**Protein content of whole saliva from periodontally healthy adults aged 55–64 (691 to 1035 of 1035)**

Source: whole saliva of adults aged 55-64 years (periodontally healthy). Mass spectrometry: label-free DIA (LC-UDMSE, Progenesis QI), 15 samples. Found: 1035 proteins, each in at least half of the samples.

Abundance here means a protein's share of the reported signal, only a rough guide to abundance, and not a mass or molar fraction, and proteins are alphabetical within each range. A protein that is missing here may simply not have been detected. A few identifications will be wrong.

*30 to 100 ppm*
A8MVM7 (Putative uncharacterized protein ENSP00000382790); ACP3 (Prostatic acid phosphatase) [P15309]; ACSM3 (Acyl-coenzyme A synthetase ACSM3, mitochondrial) [Q53FZ2]; ADK (Adenosine kinase) [P55263]; ALAD (Delta-aminolevulinic acid dehydratase) [P13716]; ALDH1A2 (Retinal dehydrogenase 2) [O94788]; ALDH2 (Aldehyde dehydrogenase, mitochondrial) [P05091]; ALDH7A1 (Alpha-aminoadipic semialdehyde dehydrogenase) [P49419]; ANXA13 (Annexin A13) [P27216]; ANXA2 (Annexin A2) [P07355]; ANXA3 (Annexin A3) [P12429]; APEH (Acylamino-acid-releasing enzyme) [P13798]; ARPC3 (Actin-related protein 2/3 complex subunit 3) [O15145]; ATP10D (Phospholipid-transporting ATPase VD) [Q9P241]; BLVRA (Biliverdin reductase A) [P53004]; BST1 (ADP-ribosyl cyclase/cyclic ADP-ribose hydrolase 2) [Q10588]; BTD (Biotinidase) [P43251]; C10orf88 (Uncharacterized protein C10orf88) [CJ088_HUMAN]; C11orf54 (Ester hydrolase C11orf54) [Q9H0W9]; C17orf98 (Uncharacterized protein C17orf98) [CQ098_HUMAN]; C19orf10 (UPF0556 protein C19orf10) [CS010_HUMAN]; CASP14 (Caspase-14) [P31944]; CATSPER3 (Cation channel sperm-associated protein 3) [Q86XQ3]; CDC42 (Cell division control protein 42 homolog) [P60953]; CNPY2 (Protein canopy homolog 2) [Q9Y2B0]; COG1 (Conserved oligomeric Golgi complex subunit 1) [Q8WTW3]; CPPED1 (Serine/threonine-protein phosphatase CPPED1) [Q9BRF8]; CST6 (Cystatin-M) [Q15828].
CTBS (Di-N-acetylchitobiase) [Q01459]; CYTH4 (Cytohesin-4) [Q9UIA0]; DDT (D-dopachrome decarboxylase) [P30046]; DHX57 (Putative ATP-dependent RNA helicase DHX57) [Q6P158]; DNASE2 (Deoxyribonuclease-2-alpha) [O00115]; DOCK4 (Dedicator of cytokinesis protein 4) [Q8N1I0]; DPRX (Divergent paired-related homeobox) [A6NFQ7]; EGF (Pro-epidermal growth factor) [P01133]; EIF4G2 (Eukaryotic translation initiation factor 4 gamma 2) [P78344]; EML2 (Echinoderm microtubule-associated protein-like 2) [O95834]; F11R (Junctional adhesion molecule A) [Q9Y624]; FABP5P3 (Putative fatty acid-binding protein 5-like protein 3) [A8MUU1]; FAM25A (Protein FAM25A) [B3EWG3]; FAM83F (Protein FAM83F) [Q8NEG4]; FUCA1 (Tissue alpha-L-fucosidase) [P04066]; GANAB (Neutral alpha-glucosidase AB) [Q14697]; GFAP (Glial fibrillary acidic protein) [P14136]; GLUL (Glutamine synthetase) [P15104]; H2AC6 (Histone H2A type 1-C) [Q93077]; HDGF (Hepatoma-derived growth factor) [P51858]; HNRNPK (Heterogeneous nuclear ribonucleoprotein K) [P61978]; HSPD1 (60 kDa heat shock protein, mitochondrial) [P10809]; HV302_HUMAN (Ig heavy chain V-III region WEA); IGHV1-2 (Immunoglobulin heavy variable 1-2) [P23083]; IGHV3-7 (Immunoglobulin heavy variable 3-7) [P01780]; IGKV1-9 (Immunoglobulin kappa variable 1-9) [A0A0C4DH69]; INA (Alpha-internexin) [Q16352]; ITGAD (Integrin alpha-D) [Q13349].
KIR2DL1 (Killer cell immunoglobulin-like receptor 2DL1) [P43626]; KRT20 (Keratin, type I cytoskeletal 20) [P35900]; KRT24 (Keratin, type I cytoskeletal 24) [Q2M2I5]; KRT26 (Keratin, type I cytoskeletal 26) [Q7Z3Y9]; KRT37 (Keratin, type I cuticular Ha7) [O76014]; KV201_HUMAN (Ig kappa chain V-II region Cum); KV203_HUMAN (Ig kappa chain V-II region MIL); KV303_HUMAN (Ig kappa chain V-III region NG9); KV304_HUMAN (Ig kappa chain V-III region Ti); KV309_HUMAN (Ig kappa chain V-III region VG); LAMP2 (Lysosome-associated membrane glycoprotein 2) [P13473]; LASP1 (LIM and SH3 domain protein 1) [Q14847]; LMNB1 (Lamin-B1) [P20700]; LRP5 (Low-density lipoprotein receptor-related protein 5) [O75197]; LV001_HUMAN (Ig lambda chain V region 4A); LYPLA1 (Acyl-protein thioesterase 1) [O75608]; MOK (MAPK/MAK/MRK overlapping kinase) [Q9UQ07]; NACA (Nascent polypeptide-associated complex subunit alpha) [Q13765]; NAGK (N-acetyl-D-glucosamine kinase) [Q9UJ70]; NAXE (NAD(P)H-hydrate epimerase) [Q8NCW5]; NCCRP1 (F-box only protein 50) [Q6ZVX7]; NDEL1 (Nuclear distribution protein nudE-like 1) [Q9GZM8]; NEFH (Neurofilament heavy polypeptide) [P12036]; NLRP9 (NACHT, LRR and PYD domains-containing protein 9) [NALP9_HUMAN]; NPEPPSL1 (Puromycin-sensitive aminopeptidase-like protein) [A6NEC2]; OPHN1 (Oligophrenin-1) [O60890]; PDCL (Phosducin-like protein) [Q13371]; PLBD1 (Phospholipase B-like 1) [Q6P4A8].
PLIN3 (Perilipin-3) [O60664]; PMF1 (Polyamine-modulated factor 1) [Q6P1K2]; POTEE (POTE ankyrin domain family member E) [Q6S8J3]; POTEJ (POTE ankyrin domain family member J) [P0CG39]; PRMT8 (Protein arginine N-methyltransferase 8) [Q9NR22]; PROM1 (Prominin-1) [O43490]; PRR19 (Proline-rich protein 19) [A6NJB7]; PSMA7 (Proteasome subunit alpha type-7) [O14818]; PSMB3 (Proteasome subunit beta type-3) [P49720]; PSMB5 (Proteasome subunit beta type-5) [P28074]; PTGR1 (Prostaglandin reductase 1) [Q14914]; RAB4B (Ras-related protein Rab-4B) [P61018]; RAB5A (Ras-related protein Rab-5A) [P20339]; RCN1 (Reticulocalbin-1) [Q15293]; RNF40 (E3 ubiquitin-protein ligase BRE1B) [O75150]; RPGRIP1L (Protein fantom) [Q68CZ1]; RPL12 (Large ribosomal subunit protein uL11) [P30050]; RPS28 (Small ribosomal subunit protein eS28) [P62857]; RTN4 (Reticulon-4) [Q9NQC3]; S100A4 (Protein S100-A4) [P26447]; SERPINI1 (Neuroserpin) [Q99574]; SOD2 (Superoxide dismutase [Mn], mitochondrial) [P04179]; SPRR2F (Small proline-rich protein 2F) [Q96RM1]; SSBP1 (Single-stranded DNA-binding protein, mitochondrial) [Q04837]; STIP1 (Stress-induced-phosphoprotein 1) [P31948]; TBC1D22A (TBC1 domain family member 22A) [Q8WUA7]; TBC1D4 (TBC1 domain family member 4) [O60343]; TECPR1 (Tectonin beta-propeller repeat-containing protein 1) [Q7Z6L1].
TFF2 (Trefoil factor 2) [Q03403]; TMOD3 (Tropomodulin-3) [Q9NYL9]; TMSB4X (Thymosin beta-4) [P62328]; TWF1 (Twinfilin-1) [Q12792]; TWF2 (Twinfilin-2) [Q6IBS0]; TXNDC5 (Thioredoxin domain-containing protein 5) [Q8NBS9]; UBE2V1 (Ubiquitin-conjugating enzyme E2 variant 1) [Q13404]; UFD1 (Ubiquitin recognition factor in ER-associated degradation protein 1) [Q92890]; USP33 (Ubiquitin carboxyl-terminal hydrolase 33) [Q8TEY7]; USP49 (Ubiquitin carboxyl-terminal hydrolase 49) [Q70CQ1]; VAT1 (Synaptic vesicle membrane protein VAT-1 homolog) [Q99536]; VDAC1 (Non-selective voltage-gated ion channel VDAC1) [P21796]; VPS36 (Vacuolar protein-sorting-associated protein 36) [Q86VN1].

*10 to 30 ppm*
ABAT (4-aminobutyrate aminotransferase, mitochondrial) [P80404]; AFG3L2 (Mitochondrial inner membrane m-AAA protease component AFG3L2) [Q9Y4W6]; AGT (Angiotensinogen) [P01019]; AMY2B (Alpha-amylase 2B) [P19961]; ANP32A (Acidic leucine-rich nuclear phosphoprotein 32 family member A) [P39687]; ANP32B (Acidic leucine-rich nuclear phosphoprotein 32 family member B) [Q92688]; APPL1 (DCC-interacting protein 13-alpha) [Q9UKG1]; ARHGAP11A (Rho GTPase-activating protein 11A) [Q6P4F7]; ARPC1B (Actin-related protein 2/3 complex subunit 1B) [O15143]; BAD (Bcl2-associated agonist of cell death) [Q92934]; BLOC1S2 (Biogenesis of lysosome-related organelles complex 1 subunit 2) [Q6QNY1]; BPIFB1 (BPI fold-containing family B member 1) [Q8TDL5]; C4A (Complement C4-A) [P0C0L4]; CACNA2D3 (Voltage-dependent calcium channel subunit alpha-2/delta-3) [Q8IZS8]; CACNB1 (Voltage-dependent L-type calcium channel subunit beta-1) [Q02641]; CANT1 (Soluble calcium-activated nucleotidase 1) [Q8WVQ1]; CAPN2 (Calpain-2 catalytic subunit) [P17655]; CAPNS2 (Calpain small subunit 2) [Q96L46]; CBX8 (Chromobox protein homolog 8) [Q9HC52]; CD163L1 (Scavenger receptor cysteine-rich type 1 protein M160) [Q9NR16]; CD55 (Complement decay-accelerating factor) [P08174]; CLASP2 (CLIP-associating protein 2) [O75122]; COL11A1 (Collagen alpha-1(XI) chain) [P12107]; COL6A2 (Collagen alpha-2(VI) chain) [P12110]; CRK (Adapter molecule crk) [P46108]; DBNL (Drebrin-like protein) [Q9UJU6]; DSC3 (Desmocollin-3) [Q14574]; EEF1D (Elongation factor 1-delta) [P29692]; EEF2K (Eukaryotic elongation factor 2 kinase) [O00418]; EIF3L (Eukaryotic translation initiation factor 3 subunit L) [Q9Y262].
ENO3 (Beta-enolase) [P13929]; FAM179A (Protein FAM179A) [F179A_HUMAN]; FTSJD2 (Cap-specific mRNA (nucleoside-2'-O-)-methyltransferase 1) [MTR1_HUMAN]; GADD45G (Growth arrest and DNA damage-inducible protein GADD45 gamma) [O95257]; GAPDHS (Glyceraldehyde-3-phosphate dehydrogenase, testis-specific) [O14556]; GFUS (GDP-L-fucose synthase) [Q13630]; GLCE (D-glucuronyl C5-epimerase) [O94923]; GNAI2 (Guanine nucleotide-binding protein G(i) subunit alpha-2) [P04899]; H2BC1 (Histone H2B type 1-A) [Q96A08]; HBE1 (Hemoglobin subunit epsilon) [P02100]; HBG2 (Hemoglobin subunit gamma-2) [P69892]; HBZ (Hemoglobin subunit zeta) [P02008]; HN1 (Hematological and neurological expressed 1 protein) [HN1_HUMAN]; HOPX (Homeodomain-only protein) [Q9BPY8]; HOXC11 (Homeobox protein Hox-C11) [O43248]; HPRT1 (Hypoxanthine-guanine phosphoribosyltransferase) [P00492]; HSP90AB2P (Putative heat shock protein HSP 90-beta 2) [Q58FF8]; HSPA4L (Heat shock 70 kDa protein 4L) [O95757]; IFIH1 (Interferon-induced helicase C domain-containing protein 1) [Q9BYX4]; IGKV1-16 (Immunoglobulin kappa variable 1-16) [P04430]; IGKV1-17 (Immunoglobulin kappa variable 1-17) [P01599]; IGKV1-5 (Ig kappa chain V-I region HK102) [KV110_HUMAN]; INSIG1 (Insulin-induced gene 1 protein) [O15503]; IQSEC2 (IQ motif and SEC7 domain-containing protein 2) [Q5JU85]; IRF2BP1 (Interferon regulatory factor 2-binding protein 1) [Q8IU81]; ITIH1 (Inter-alpha-trypsin inhibitor heavy chain H1) [P19827]; KDM4E (Lysine-specific demethylase 4E) [B2RXH2]; KLHL41 (Kelch-like protein 41) [O60662]; KLK7 (Kallikrein-7) [P49862]; KLK8 (Kallikrein-8) [O60259].
KRT78 (Keratin, type II cytoskeletal 78) [Q8N1N4]; KRT81 (Keratin, type II cuticular Hb1) [Q14533]; KRT85 (Keratin, type II cuticular Hb5) [P78386]; KV307_HUMAN (Ig kappa chain V-III region GOL); LACRT (Extracellular glycoprotein lacritin) [Q9GZZ8]; LAMP1 (Lysosome-associated membrane glycoprotein 1) [P11279]; LV102_HUMAN (Ig lambda chain V-I region HA); LXN (Latexin) [Q9BS40]; LYG2 (Lysozyme g-like protein 2) [Q86SG7]; MELTF (Melanotransferrin) [P08582]; MGEA5 (Bifunctional protein NCOAT) [NCOAT_HUMAN]; MIPEP (Mitochondrial intermediate peptidase) [Q99797]; NAGLU (Alpha-N-acetylglucosaminidase) [P54802]; NAPRT (Nicotinate phosphoribosyltransferase) [Q6XQN6]; NCF2 (Neutrophil cytosol factor 2) [P19878]; NDE1 (Nuclear distribution protein nudE homolog 1) [Q9NXR1]; NLRP10 (NACHT, LRR and PYD domains-containing protein 10) [Q86W26]; NME1 (Nucleoside diphosphate kinase A) [P15531]; PITHD1 (PITH domain-containing protein 1) [Q9GZP4]; PLXNA1 (Plexin-A1) [Q9UIW2]; PNLIPRP2 (Pancreatic lipase-related protein 2) [P54317]; PPA1 (Inorganic pyrophosphatase) [Q15181]; PPP2CA (Serine/threonine-protein phosphatase 2A catalytic subunit alpha isoform) [P67775]; PRDM16 (Histone-lysine N-methyltransferase PRDM16) [Q9HAZ2]; PSMB1 (Proteasome subunit beta type-1) [P20618]; PSMB6 (Proteasome subunit beta type-6) [P28072]; PSME1 (Proteasome activator complex subunit 1) [Q06323]; PTX3 (Pentraxin-related protein PTX3) [P26022]; PYCARD (Apoptosis-associated speck-like protein containing a CARD) [Q9ULZ3]; PYGM (Glycogen phosphorylase, muscle form) [P11217].
QDPR (Dihydropteridine reductase) [P09417]; RAB34 (Ras-related protein Rab-34) [Q9BZG1]; RAB43 (Ras-related protein Rab-43) [Q86YS6]; RABEP2 (Rab GTPase-binding effector protein 2) [Q9H5N1]; RAC2 (Ras-related C3 botulinum toxin substrate 2) [P15153]; RBBP4 (Histone-binding protein RBBP4) [Q09028]; RBP1 (Retinol-binding protein 1) [P09455]; RDX (Radixin) [P35241]; RHOA (Transforming protein RhoA) [P61586]; RNF31 (E3 ubiquitin-protein ligase RNF31) [Q96EP0]; RPL18A (Large ribosomal subunit protein eL20) [Q02543]; RPLP2 (Large ribosomal subunit protein P2) [P05387]; RPS9 (Small ribosomal subunit protein uS4) [P46781]; RPSA (Small ribosomal subunit protein uS2) [P08865]; SDCBP (Syntenin-1) [O00560]; SERPINA6 (Corticosteroid-binding globulin) [P08185]; SLPI (Antileukoproteinase) [P03973]; SMIM2 (Small integral membrane protein 2) [Q9BVW6]; STOM (Stomatin) [P27105]; SUB1 (Activated RNA polymerase II transcriptional coactivator p15) [P53999]; THUMPD3 (tRNA (guanine(6)-N(2))-methyltransferase THUMP3) [Q9BV44]; TMPRSS11B (Transmembrane protease serine 11B) [Q86T26]; TNFRSF19 (Tumor necrosis factor receptor superfamily member 19) [Q9NS68]; TPM2 (Tropomyosin beta chain) [P07951]; TPM4 (Tropomyosin alpha-4 chain) [P67936]; TPP1 (Tripeptidyl-peptidase 1) [O14773]; TUBG1 (Tubulin gamma-1 chain) [P23258]; YTHDC2 (3'-5' RNA helicase YTHDC2) [Q9H6S0]; ZC3H12C (Probable ribonuclease ZC3H12C) [Q9C0D7]; ZNF37A (Zinc finger protein 37A) [P17032].

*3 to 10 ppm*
ACTB (Actin, cytoplasmic 1) [P60709]; APOBEC2 (C->U-editing enzyme APOBEC-2) [Q9Y235]; APRT (Adenine phosphoribosyltransferase) [P07741]; ARSA (Arylsulfatase A) [P15289]; ATP6V1A (V-type proton ATPase catalytic subunit A) [P38606]; BASP1 (Brain acid soluble protein 1) [P80723]; C19orf81 (Putative uncharacterized protein C19orf81) [C9J6K1]; CAP2 (Adenylyl cyclase-associated protein 2) [P40123]; CBFB (Core-binding factor subunit beta) [Q13951]; CBX3 (Chromobox protein homolog 3) [Q13185]; CEACAM5 (Cell adhesion molecule CEACAM5) [P06731]; CRACR2B (EF-hand calcium-binding domain-containing protein 4A) [Q8N4Y2]; DDAH2 (Putative hydrolase DDAH2) [O95865]; DLD (Dihydrolipoyl dehydrogenase, mitochondrial) [P09622]; DMKN (Dermokine) [Q6E0U4]; DNAJB9 (DnaJ homolog subfamily B member 9) [Q9UBS3]; EIF6 (Eukaryotic translation initiation factor 6) [P56537]; EPB41L3 (Band 4.1-like protein 3) [Q9Y2J2]; FAM102A (Protein FAM102A) [F102A_HUMAN]; FAM184A (Protein FAM184A) [Q8NB25].
FCGR3A (Low affinity immunoglobulin gamma Fc region receptor III-A) [P08637]; FDPS (Farnesyl pyrophosphate synthase) [P14324]; FH (Fumarate hydratase, mitochondrial) [P07954]; GALNT7 (N-acetylgalactosaminyltransferase 7) [Q86SF2]; GMFG (Glia maturation factor gamma) [O60234]; GNB2L1 (Guanine nucleotide-binding protein subunit beta-2-like 1) [GBLP_HUMAN]; H1-2 (Histone H1.2) [P16403]; HNRNPA1 (Heterogeneous nuclear ribonucleoprotein A1) [P09651]; HSP90AB3P (Putative heat shock protein HSP 90-beta-3) [Q58FF7]; IDO1 (Indoleamine 2,3-dioxygenase 1) [P14902]; IGKV1-13 (Immunoglobulin kappa variable 1-13) [P0DP09]; IGLC7 (Ig lambda-7 chain C region) [LAC7_HUMAN]; KCTD9 (BTB/POZ domain-containing protein KCTD9) [Q7L273]; L3MBTL4 (Lethal(3)malignant brain tumor-like protein 4) [Q8NA19]; LMNB2 (Lamin-B2) [Q03252]; LV501_HUMAN (Ig lambda chain V-V region DEL); LVRN (Aminopeptidase Q) [Q6Q4G3]; MACROH2A1 (Core histone macro-H2A.1) [O75367]; MAN1A1 (Mannosyl-oligosaccharide 1,2-alpha-mannosidase IA) [P33908]; MRTO4 (mRNA turnover protein 4 homolog) [Q9UKD2].
MYG1 (MYG1 exonuclease) [Q9HB07]; MYL9 (Myosin regulatory light polypeptide 9) [P24844]; NCF1B (Putative neutrophil cytosol factor 1B) [A6NI72]; PADI1 (Protein-arginine deiminase type-1) [Q9ULC6]; PLG (Plasminogen) [P00747]; PPIC (Peptidyl-prolyl cis-trans isomerase C) [P45877]; PRDX4 (Peroxiredoxin-4) [Q13162]; PREP (Prolyl endopeptidase) [P48147]; PRR4 (Proline-rich protein 4) [Q16378]; PSMA2 (Proteasome subunit alpha type-2) [P25787]; PSME2 (Proteasome activator complex subunit 2) [Q9UL46]; RAB12 (Ras-related protein Rab-12) [Q6IQ22]; RAB18 (Ras-related protein Rab-18) [Q9NP72]; RAB1A (Ras-related protein Rab-1A) [P62820]; RAB27A (Ras-related protein Rab-27A) [P51159]; RAB35 (Ras-related protein Rab-35) [Q15286]; RAB5C (Ras-related protein Rab-5C) [P51148]; RALA (Ras-related protein Ral-A) [P11233]; RAP1A (Ras-related protein Rap-1A) [P62834]; RBM41 (RNA-binding protein 41) [Q96IZ5].
RPE (Ribulose-phosphate 3-epimerase) [Q96AT9]; RRAGA (Ras-related GTP-binding protein A) [Q7L523]; S100A14 (Protein S100-A14) [Q9HCY8]; SERPINF1 (Pigment epithelium-derived factor) [P36955]; SH3BGRL2 (SH3 domain-binding glutamic acid-rich-like protein 2) [Q9UJC5]; SLURP1 (Secreted Ly-6/uPAR-related protein 1) [P55000]; STX7 (Syntaxin-7) [O15400]; SUMO2 (Small ubiquitin-related modifier 2) [P61956]; TNPO1 (Transportin-1) [Q92973]; TP53I3 (Quinone oxidoreductase PIG3) [Q53FA7]; UBE2L3 (Ubiquitin-conjugating enzyme E2 L3) [P68036]; USHBP1 (Harmonin-binding protein USHBP1) [Q8N6Y0]; VASP (Vasodilator-stimulated phosphoprotein) [P50552]; XRCC2 (DNA repair protein XRCC2) [O43543]; ZAGL1_HUMAN (Putative zinc-alpha-2-glycoprotein-like 1); ZYX (Zyxin) [Q15942].

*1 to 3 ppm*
ABRACL (Costars family protein ABRACL) [Q9P1F3]; CHMP4B (Charged multivesicular body protein 4b) [Q9H444]; CMPK1 (UMP-CMP kinase) [P30085]; DOK4 (Docking protein 4) [Q8TEW6]; HNRNPDL (Heterogeneous nuclear ribonucleoprotein D-like) [O14979]; HV207_HUMAN (Ig heavy chain V-II region NEWM); KV310_HUMAN (Ig kappa chain V-III region VH); MECOM (MDS1 and EVI1 complex locus protein MDS1) [MDS1_HUMAN]; OXSR1 (Serine/threonine-protein kinase OSR1) [O95747]; PI3 (Elafin) [P19957]; PRL (Prolactin) [P01236]; RAB11B (Ras-related protein Rab-11B) [Q15907]; SUMF2 (Inactive C-alpha-formylglycine-generating enzyme 2) [Q8NBJ7]; SYNCRIP (Heterogeneous nuclear ribonucleoprotein Q) [O60506]; TXNL1 (Thioredoxin-like protein 1) [O43396]; TYMP (Thymidine phosphorylase) [P19971].

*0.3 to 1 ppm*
ACOT6 (Acyl-coenzyme A thioesterase 6) [Q3I5F7]; ARPC5 (Actin-related protein 2/3 complex subunit 5) [O15511]; C4B (Complement C4-B) [P0C0L5]; EEF1G (Elongation factor 1-gamma) [P26641]; GOLGA8CP (Golgin subfamily A member 8C) [A6NN73]; GSE1 (Genetic suppressor element 1) [Q14687]; ZPBP (Zona pellucida-binding protein 1) [Q9BS86].

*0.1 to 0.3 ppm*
BCL2L1 (Bcl-2-like protein 1) [Q07817].